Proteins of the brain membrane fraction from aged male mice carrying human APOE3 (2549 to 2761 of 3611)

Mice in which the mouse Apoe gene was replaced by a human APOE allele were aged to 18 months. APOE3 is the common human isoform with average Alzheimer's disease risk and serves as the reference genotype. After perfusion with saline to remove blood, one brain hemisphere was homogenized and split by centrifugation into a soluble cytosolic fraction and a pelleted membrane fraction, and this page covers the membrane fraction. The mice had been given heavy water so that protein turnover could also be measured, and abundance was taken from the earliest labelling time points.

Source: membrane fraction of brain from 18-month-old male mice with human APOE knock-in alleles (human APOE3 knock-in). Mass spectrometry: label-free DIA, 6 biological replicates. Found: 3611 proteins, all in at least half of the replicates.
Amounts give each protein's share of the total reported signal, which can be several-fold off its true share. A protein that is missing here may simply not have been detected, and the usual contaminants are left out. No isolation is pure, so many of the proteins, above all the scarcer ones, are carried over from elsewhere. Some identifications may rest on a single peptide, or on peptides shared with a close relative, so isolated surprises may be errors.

2549. Golga7 Golgin subfamily A member 7 — 33 ppm, usual location: Golgi
2550. Iba57 Iron-sulfur cluster assembly factor IBA57, mitochondrial — 33 ppm, usual location: mitochondrion
2551. Dnaja4 DnaJ homolog subfamily A member 4 — 33 ppm, usual location: membrane
2552. Pip4k2c Phosphatidylinositol 5-phosphate 4-kinase type-2 gamma — 33 ppm, usual location: endoplasmic reticulum and cytoplasm
2553. Csde1 Cold shock domain-containing protein E1 — 33 ppm, usual location: cytoplasm and stress granule
2554. Gk2 Glycerol kinase 2 — 33 ppm, seen in 4 of 6, usual location: mitochondrion and cytoplasm
2555. Ppp1r12c Protein phosphatase 1 regulatory subunit 12C — 33 ppm, usual location: cytoplasm and cytoskeleton
2556. Nubpl Iron-sulfur cluster transfer protein NUBPL — 33 ppm, usual location: mitochondrion
2557. Fahd1 Oxaloacetate tautomerase FAHD1, mitochondrial — 33 ppm, usual location: mitochondrion and cytoplasm
2558. Magi1 Membrane-associated guanylate kinase, WW and PDZ domain-containing protein 1 — 33 ppm, usual location: cytoplasm and cell membrane
2559. Cryz Quinone oxidoreductase — 33 ppm, usual location: cytoplasm
2560. Srrm2 Serine/arginine repetitive matrix protein 2 — 33 ppm, usual location: nucleus
2561. Usp39 Ubiquitin carboxyl-terminal hydrolase 39 — 33 ppm, usual location: nucleus
2562. Ranbp2 E3 SUMO-protein ligase RanBP2 — 33 ppm, usual location: nucleus and nuclear pore complex
2563. Trmt112 Multifunctional methyltransferase subunit TRM112-like protein — 33 ppm, usual location: nucleus and nucleoplasm
2564. Prkag1 5'-AMP-activated protein kinase subunit gamma-1 — 33 ppm
2565. Ptpn11 Tyrosine-protein phosphatase non-receptor type 11 — 33 ppm, usual location: cytoplasm
2566. Vps50 Syndetin — 33 ppm, usual location: recycling endosome and membrane
2567. Prp4k Serine/threonine-protein kinase PRP4 homolog — 33 ppm, usual location: nucleus and chromosome
2568. Kifap3 Kinesin-associated protein 3 — 33 ppm
2569. Ccdc88a Girdin — 33 ppm, usual location: cell membrane and cytoplasm
2570. Ube2k Ubiquitin-conjugating enzyme E2 K — 33 ppm, usual location: cytoplasm
2571. Ranbp1 Ran-specific GTPase-activating protein — 33 ppm
2572. Kpna6 Importin subunit alpha-7 — 33 ppm, usual location: cytoplasm
2573. Ube2j1 Ubiquitin-conjugating enzyme E2 J1 — 33 ppm, usual location: endoplasmic reticulum
2574. Rragb Ras-related GTP-binding protein B — 33 ppm, seen in 3 of 6, usual location: cytoplasm and lysosome
2575. Kcnip4 Kv channel-interacting protein 4 — 33 ppm, usual location: cell membrane and cytoplasm
2576. Nos1 Nitric oxide synthase 1 — 33 ppm, usual location: cell membrane and sarcolemma
2577. Xpo1 Exportin-1 — 33 ppm, usual location: cytoplasm and nucleus
2578. Evi2a Protein EVI2A — 33 ppm, usual location: membrane
2579. Gstk1 Glutathione S-transferase kappa 1 — 33 ppm, usual location: mitochondrion
2580. Lars1 Leucine--tRNA ligase, cytoplasmic — 33 ppm, usual location: cytoplasm
2581. Abi3 ABI gene family member 3 — 33 ppm, seen in 3 of 6, usual location: cytoplasm
2582. Blvra Biliverdin reductase A — 33 ppm, usual location: cytoplasm and cytosol
2583. Sgpl1 Sphingosine-1-phosphate lyase 1 — 33 ppm, usual location: endoplasmic reticulum
2584. Ppp2r5b Serine/threonine-protein phosphatase 2A 56 kDa regulatory subunit beta isoform — 33 ppm, usual location: cytoplasm
2585. Mrpl37 Large ribosomal subunit protein mL37 — 32 ppm, usual location: mitochondrion
2586. Top1 DNA topoisomerase 1 — 32 ppm, usual location: nucleus and nucleolus
2587. Asap2 Arf-GAP with SH3 domain, ANK repeat and PH domain-containing protein 2 — 32 ppm, usual location: cytoplasm and Golgi
2588. Eif5 Eukaryotic translation initiation factor 5 — 32 ppm, usual location: cytoplasm
2589. Pycr3 Pyrroline-5-carboxylate reductase 3 — 32 ppm, seen in 3 of 6, usual location: cytoplasm
2590. Plaa Phospholipase A-2-activating protein — 32 ppm, usual location: nucleus and cytoplasm
2591. Eif4g2 Eukaryotic translation initiation factor 4 gamma 2 — 32 ppm
2592. Cldn11 Claudin-11 — 32 ppm, usual location: cell junction and tight junction
2593. Mrps15 Small ribosomal subunit protein uS15m — 32 ppm, usual location: mitochondrion
2594. Scrn3 Secernin-3 — 32 ppm
2595. Pmm1 Phosphomannomutase 1 — 32 ppm, usual location: cytoplasm
2596. Arhgap5 Rho GTPase-activating protein 5 — 32 ppm, usual location: cytoplasm and cell membrane
2597. Drg2 Developmentally-regulated GTP-binding protein 2 — 32 ppm, usual location: nucleus and cytoplasm
2598. Svop Synaptic vesicle 2-related protein — 32 ppm, usual location: cytoplasmic vesicle and secretory vesicle
2599. Ppp2r5a Serine/threonine-protein phosphatase 2A 56 kDa regulatory subunit alpha isoform — 32 ppm, usual location: cytoplasm and nucleus
2600. Chmp4c Charged multivesicular body protein 4c — 32 ppm, seen in 3 of 6, usual location: cytoplasm and cytosol
2601. Adissp Adipose-secreted signaling protein — 32 ppm, seen in 5 of 6, usual location: secreted
2602. Eps8 Epidermal growth factor receptor kinase substrate 8 — 32 ppm, usual location: cytoplasm and cell cortex
2603. Get4 Golgi to ER traffic protein 4 homolog — 32 ppm, usual location: cytoplasm and cytosol
2604. Nlgn1 Neuroligin-1 — 32 ppm, usual location: cell membrane and postsynaptic density
2605. Plcl1 Inactive phospholipase C-like protein 1 — 32 ppm, usual location: cytoplasm
2606. Tenm4 Teneurin-4 — 32 ppm, usual location: cell membrane and cell projection
2607. Evl Ena/VASP-like protein — 32 ppm, usual location: cytoplasm and cytoskeleton
2608. Myo1b Unconventional myosin-Ib — 32 ppm
2609. Gtf2i General transcription factor II-I — 32 ppm, usual location: cytoplasm and nucleus
2610. Mrpl17 Large ribosomal subunit protein bL17m — 32 ppm, usual location: mitochondrion
2611. Trim46 Tripartite motif-containing protein 46 — 32 ppm, usual location: cell projection and axon
2612. Asph Aspartyl/asparaginyl beta-hydroxylase — 32 ppm, usual location: endoplasmic reticulum and sarcoplasmic reticulum membrane
2613. Apbb1 Amyloid beta precursor protein binding family B member 1 — 31 ppm, usual location: cell membrane and cytoplasm
2614. Chmp5 Charged multivesicular body protein 5 — 31 ppm, usual location: cytoplasm and cytosol
2615. Uso1 General vesicular transport factor p115 — 31 ppm, usual location: cytoplasm and cytosol
2616. Lmbrd2 G-protein coupled receptor-associated protein LMBRD2 — 31 ppm, usual location: cell membrane
2617. Cnih4 Protein cornichon homolog 4 — 31 ppm, usual location: membrane and endoplasmic reticulum
2618. Rad23b UV excision repair protein RAD23 homolog B — 31 ppm, usual location: nucleus and cytoplasm
2619. Sec14l2 SEC14-like protein 2 — 31 ppm, usual location: cytoplasm and nucleus
2620. Rab2b Ras-related protein Rab-2B — 31 ppm, usual location: cell membrane and endoplasmic reticulum
2621. Abcb9 ABC-type oligopeptide transporter ABCB9 — 31 ppm, usual location: lysosome
2622. Mrps23 Small ribosomal subunit protein mS23 — 31 ppm, usual location: mitochondrion
2623. Slc2a13 Proton myo-inositol cotransporter — 31 ppm, usual location: cell membrane
2624. Ncoa7 Nuclear receptor coactivator 7 — 31 ppm, seen in 5 of 6, usual location: nucleus
2625. Cyria CYFIP-related Rac1 interactor A — 31 ppm, usual location: membrane
2626. Thbs1 Thrombospondin-1 — 31 ppm, seen in 3 of 6, usual location: secreted and cell surface
2627. Mrps30 Large ribosomal subunit protein mL65 — 31 ppm, usual location: mitochondrion
2628. Cbarp Voltage-dependent calcium channel beta subunit-associated regulatory protein — 31 ppm, usual location: cytoplasmic vesicle and secretory vesicle
2629. Coro7 Coronin-7 — 31 ppm, usual location: Golgi and cytoplasmic vesicle
2630. Adgrb3 Adhesion G protein-coupled receptor B3 — 31 ppm, usual location: cell membrane
2631. Nhp2 H/ACA ribonucleoprotein complex subunit 2 — 31 ppm, usual location: nucleus and nucleolus
2632. Btbd8 BTB/POZ domain-containing protein 8 — 31 ppm, usual location: cell projection and axon
2633. Ttc1 Tetratricopeptide repeat protein 1 — 31 ppm
2634. Wipi2 WD repeat domain phosphoinositide-interacting protein 2 — 31 ppm, usual location: preautophagosomal structure membrane
2635. Slc20a1 Sodium-dependent phosphate transporter 1 — 31 ppm, usual location: cell membrane
2636. Rab11fip2 Rab11 family-interacting protein 2 — 31 ppm, usual location: cell membrane and recycling endosome membrane
2637. Fam210a Protein FAM210A — 31 ppm, usual location: membrane and mitochondrion
2638. Hhatl Protein-cysteine N-palmitoyltransferase HHAT-like protein — 31 ppm, usual location: endoplasmic reticulum
2639. Tmem121b Transmembrane protein 121B — 31 ppm
2640. Sncg Gamma-synuclein — 31 ppm, usual location: cytoplasm and perinuclear region
2641. Ttpal Alpha-tocopherol transfer protein-like — 31 ppm
2642. Cpeb3 Cytoplasmic polyadenylation element-binding protein 3 — 31 ppm, usual location: cytoplasm and nucleus
2643. Ass1 Argininosuccinate synthase — 31 ppm, usual location: cytoplasm and cytosol
2644. Dzank1 Double zinc ribbon and ankyrin repeat-containing protein 1 — 31 ppm, usual location: cytoplasm and cytoskeleton
2645. Flad1 FAD synthase — 31 ppm, usual location: cytoplasm
2646. Mrtfb Myocardin-related transcription factor B — 31 ppm, usual location: nucleus
2647. Micu1 Calcium uptake protein 1, mitochondrial — 31 ppm, usual location: mitochondrion
2648. Begain Brain-enriched guanylate kinase-associated protein — 30 ppm, usual location: cytoplasm and membrane
2649. Fry Protein furry homolog — 30 ppm, usual location: cytoplasm and cytoskeleton
2650. Slc7a8 Large neutral amino acids transporter small subunit 2 — 30 ppm, usual location: cell membrane and basolateral cell membrane
2651. Copg2 Coatomer subunit gamma-2 — 30 ppm, usual location: cytoplasm and cytosol
2652. Coq6 Ubiquinone biosynthesis monooxygenase COQ6, mitochondrial — 30 ppm, usual location: mitochondrion and Golgi
2653. Mrs2 Magnesium transporter MRS2 homolog, mitochondrial — 30 ppm, usual location: mitochondrion
2654. Wbp11 WW domain-binding protein 11 — 30 ppm, usual location: nucleus and cytoplasm
2655. Spg7 Mitochondrial inner membrane m-AAA protease component paraplegin — 30 ppm, usual location: mitochondrion
2656. Mmab Corrinoid adenosyltransferase MMAB — 30 ppm, usual location: mitochondrion
2657. Nae1 NEDD8-activating enzyme E1 regulatory subunit — 30 ppm, usual location: cell membrane
2658. Alg5 Dolichyl-phosphate beta-glucosyltransferase — 30 ppm, usual location: endoplasmic reticulum
2659. Ace Angiotensin-converting enzyme — 30 ppm, usual location: cell membrane and cytoplasm
2660. Ppp6r3 Serine/threonine-protein phosphatase 6 regulatory subunit 3 — 30 ppm, usual location: cytoplasm and nucleus
2661. Stn1 CST complex subunit STN1 — 30 ppm, seen in 3 of 6, usual location: nucleus and chromosome
2662. Atp2c1 Calcium-transporting ATPase type 2C member 1 — 30 ppm, usual location: Golgi
2663. Mgst1 Microsomal glutathione S-transferase 1 — 30 ppm, usual location: endoplasmic reticulum and mitochondrion
2664. Eps15 Epidermal growth factor receptor substrate 15 — 30 ppm, usual location: cytoplasm and cell membrane
2665. Myl6b Myosin light chain 6B — 30 ppm
2666. Amer2 APC membrane recruitment protein 2 — 30 ppm, usual location: cell membrane
2667. Nt5e 5'-nucleotidase — 30 ppm, seen in 3 of 6, usual location: cell membrane
2668. Nup210 Nuclear pore membrane glycoprotein 210 — 30 ppm, usual location: nucleus and nuclear pore complex
2669. Map9 Microtubule-associated protein 9 — 30 ppm, seen in 3 of 6, usual location: cytoplasm and cytoskeleton
2670. Srprb Signal recognition particle receptor subunit beta — 30 ppm, usual location: endoplasmic reticulum
2671. Ybx1 Y-box-binding protein 1 — 30 ppm, usual location: cytoplasm and nucleus
2672. Il1rap Interleukin-1 receptor accessory protein — 30 ppm, usual location: cell membrane and secreted
2673. Prkca Protein kinase C alpha type — 30 ppm, usual location: cytoplasm and cell membrane
2674. Rab24 Ras-related protein Rab-24 — 30 ppm, usual location: cytoplasm and cytosol
2675. Sarm1 NAD(+) hydrolase SARM1 — 29 ppm, usual location: cytoplasm and cell projection
2676. Fam131b Protein FAM131B — 29 ppm
2677. Prune1 Exopolyphosphatase PRUNE1 — 29 ppm, usual location: cytoplasm and nucleus
2678. Pi4k2a Phosphatidylinositol 4-kinase type 2-alpha — 29 ppm, usual location: Golgi and membrane raft
2679. Fxr2 RNA-binding protein FXR2 — 29 ppm, usual location: cytoplasm and cytoplasmic ribonucleoprotein granule
2680. Rhot2 Mitochondrial Rho GTPase 2 — 29 ppm, usual location: mitochondrion
2681. Iscu Iron-sulfur cluster assembly enzyme ISCU — 29 ppm, usual location: mitochondrion
2682. Plcxd3 PI-PLC X domain-containing protein 3 — 29 ppm, usual location: cytoplasm
2683. Tacc1 Transforming acidic coiled-coil-containing protein 1 — 29 ppm, usual location: cytoplasm and nucleus
2684. Fmnl1 Formin-like protein 1 — 29 ppm, seen in 3 of 6, usual location: cytoplasm and cell membrane
2685. Mpv17l Mpv17-like protein — 29 ppm, seen in 5 of 6, usual location: peroxisome and cytoplasm
2686. Atox1 Copper transport protein ATOX1 — 29 ppm
2687. Osbpl1a Oxysterol-binding protein-related protein 1 — 29 ppm, usual location: late endosome
2688. Plch2 1-phosphatidylinositol 4,5-bisphosphate phosphodiesterase eta-2 — 29 ppm, usual location: cytoplasm and cell membrane
2689. Fdxr NADPH:adrenodoxin oxidoreductase, mitochondrial — 29 ppm, usual location: mitochondrion
2690. Sypl1 Synaptophysin-like protein 1 — 29 ppm, seen in 3 of 6, usual location: cytoplasmic vesicle membrane and melanosome
2691. Babam1 BRISC and BRCA1-A complex member 1 — 29 ppm, usual location: cytoplasm and nucleus
2692. Smarce1 SWI/SNF-related matrix-associated actin-dependent regulator of chromatin subfamily E member 1 — 29 ppm, usual location: nucleus
2693. Rps26 Small ribosomal subunit protein eS26 — 29 ppm, seen in 4 of 6, usual location: cytoplasm and cytosol
2694. Eif2s2 Eukaryotic translation initiation factor 2 subunit 2 — 29 ppm, usual location: cytoplasm and cytosol
2695. Phaf1 Phagosome assembly factor 1 — 29 ppm, usual location: cytoplasm and preautophagosomal structure
2696. Mrps31 Small ribosomal subunit protein mS31 — 29 ppm, usual location: mitochondrion
2697. Slc9a6 Sodium/hydrogen exchanger 6 — 29 ppm, usual location: endosome membrane and recycling endosome membrane
2698. Tm9sf4 Transmembrane 9 superfamily member 4 — 29 ppm, usual location: membrane and Golgi
2699. Dtd1 D-aminoacyl-tRNA deacylase 1 — 29 ppm, seen in 3 of 6, usual location: nucleus and cytoplasm
2700. Rims2 Regulating synaptic membrane exocytosis protein 2 — 29 ppm, usual location: synapse and synaptosome
2701. Gosr2 Golgi SNAP receptor complex member 2 — 29 ppm, usual location: Golgi and endoplasmic reticulum
2702. Olfm2 Noelin-2 — 29 ppm, usual location: secreted and synapse
2703. Phldb1 Pleckstrin homology-like domain family B member 1 — 29 ppm
2704. Agfg2 Arf-GAP domain and FG repeat-containing protein 2 — 29 ppm
2705. Cacna1b Voltage-dependent N-type calcium channel subunit alpha-1B — 29 ppm, usual location: membrane
2706. Bzw1 eIF5-mimic protein 2 — 29 ppm
2707. Armc6 Armadillo repeat-containing protein 6 — 28 ppm
2708. Rab15 Ras-related protein Rab-15 — 28 ppm, seen in 3 of 6, usual location: cell membrane
2709. Hnrnpf Heterogeneous nuclear ribonucleoprotein F — 28 ppm, usual location: nucleus and nucleoplasm
2710. Adgrb2 Adhesion G protein-coupled receptor B2 — 28 ppm, usual location: cell membrane and secreted
2711. Ecsit Evolutionarily conserved signaling intermediate in Toll pathway, mitochondrial — 28 ppm, usual location: cytoplasm and nucleus
2712. Shmt2 Serine hydroxymethyltransferase, mitochondrial — 28 ppm, usual location: mitochondrion and cytoplasm
2713. Srpk2 SRSF protein kinase 2 — 28 ppm, usual location: cytoplasm and nucleus
2714. Trappc2l Trafficking protein particle complex subunit 2-like protein — 28 ppm, usual location: cytoplasm and perinuclear region
2715. Atpaf1 ATP synthase mitochondrial F1 complex assembly factor 1 — 28 ppm, seen in 3 of 6, usual location: mitochondrion
2716. Kcna5 Potassium voltage-gated channel subfamily A member 5 — 28 ppm, seen in 3 of 6, usual location: cell membrane
2717. Hcfc1 Host cell factor 1 — 28 ppm, usual location: nucleus and cytoplasm
2718. Btf3 Transcription factor BTF3 — 28 ppm, usual location: cytoplasm and nucleus
2719. Snrpf Small nuclear ribonucleoprotein F — 28 ppm, usual location: cytoplasm and cytosol
2720. Skic2 Superkiller complex protein 2 — 28 ppm, seen in 3 of 6, usual location: nucleus and cytoplasm
2721. Serpinh1 Serpin H1 — 28 ppm, usual location: endoplasmic reticulum
2722. Pgbd5 PiggyBac transposable element-derived protein 5 — 28 ppm, usual location: nucleus
2723. Vps33b Vacuolar protein sorting-associated protein 33B — 28 ppm, usual location: late endosome membrane and lysosome
2724. Brinp2 BMP/retinoic acid-inducible neural-specific protein 2 — 28 ppm, usual location: secreted
2725. Rptor Regulatory-associated protein of mTOR — 28 ppm, usual location: cytoplasm and lysosome
2726. Pmpcb Mitochondrial-processing peptidase subunit beta — 28 ppm, seen in 3 of 6, usual location: mitochondrion
2727. Camkk2 Calcium/calmodulin-dependent protein kinase kinase 2 — 28 ppm, usual location: nucleus and cytoplasm
2728. Rae1 mRNA export factor — 28 ppm, usual location: cytoplasm and nucleus
2729. Tars1 Threonine--tRNA ligase 1, cytoplasmic — 28 ppm, usual location: cytoplasm
2730. Eif3i Eukaryotic translation initiation factor 3 subunit I — 28 ppm, usual location: cytoplasm
2731. Emc8 ER membrane protein complex subunit 8 — 28 ppm, usual location: endoplasmic reticulum
2732. Sdc3 Syndecan-3 — 28 ppm, usual location: cell membrane
2733. Cep170 Centrosomal protein of 170 kDa — 28 ppm, usual location: cytoplasm and cytoskeleton
2734. Itsn2 Intersectin-2 — 28 ppm, usual location: cytoplasm
2735. Mfsd4a Major facilitator superfamily domain-containing protein 4A — 28 ppm, usual location: membrane
2736. Ptpre Receptor-type tyrosine-protein phosphatase epsilon — 28 ppm, usual location: cell membrane and cytoplasm
2737. Scn4a Sodium channel protein type 4 subunit alpha — 28 ppm, seen in 3 of 6, usual location: cell membrane
2738. Fibp Acidic fibroblast growth factor intracellular-binding protein — 28 ppm, usual location: nucleus and endomembrane system
2739. Stx8 Syntaxin-8 — 28 ppm, seen in 3 of 6, usual location: membrane
2740. Kit Mast/stem cell growth factor receptor Kit — 28 ppm, usual location: cell membrane and cytoplasm
2741. Bri3bp BRI3-binding protein — 28 ppm, usual location: mitochondrion
2742. Abhd11 sn-1-specific diacylglycerol lipase ABHD11 — 28 ppm, usual location: mitochondrion
2743. Ptcd3 Small ribosomal subunit protein mS39 — 27 ppm, usual location: mitochondrion
2744. Araf Serine/threonine-protein kinase A-Raf — 27 ppm
2745. Robo2 Roundabout homolog 2 — 27 ppm, usual location: membrane
2746. Ppp1r2 Protein phosphatase inhibitor 2 — 27 ppm
2747. Tceal3 Transcription elongation factor A protein-like 3 — 27 ppm, seen in 3 of 6, usual location: nucleus
2748. Aplp1 Amyloid beta precursor like protein 1 — 27 ppm, usual location: cell membrane and cytoplasm
2749. Rps5 Small ribosomal subunit protein uS7 — 27 ppm, usual location: cytoplasm and nucleus
2750. Itgb2 Integrin beta-2 — 27 ppm, usual location: cell membrane and membrane raft
2751. Tmem222 Transmembrane protein 222 — 27 ppm, usual location: membrane and cell projection
2752. Ptprn Receptor-type tyrosine-protein phosphatase-like N — 27 ppm, usual location: membrane and cytoplasmic vesicle
2753. Pak5 Serine/threonine-protein kinase PAK 5 — 27 ppm, usual location: mitochondrion and cytoplasm
2754. Hars1 Histidine--tRNA ligase, cytoplasmic — 27 ppm, seen in 3 of 6, usual location: cytoplasm
2755. Pls1 Plastin-1 — 27 ppm, usual location: cytoplasm and cell projection
2756. Miga1 Mitoguardin 1 — 27 ppm, usual location: mitochondrion
2757. Sema4d Semaphorin-4D — 27 ppm, usual location: cell membrane
2758. Plin3 Perilipin-3 — 27 ppm, usual location: lipid droplet and endosome membrane
2759. Sh3bgrl Adapter Sh3bgrl — 27 ppm, usual location: cytoplasm and cytosol
2760. Reep5 Receptor expression-enhancing protein 5 — 27 ppm, seen in 3 of 6, usual location: endoplasmic reticulum and sarcoplasmic reticulum membrane
2761. Cbx3 Chromobox protein homolog 3 — 27 ppm, seen in 5 of 6, usual location: nucleus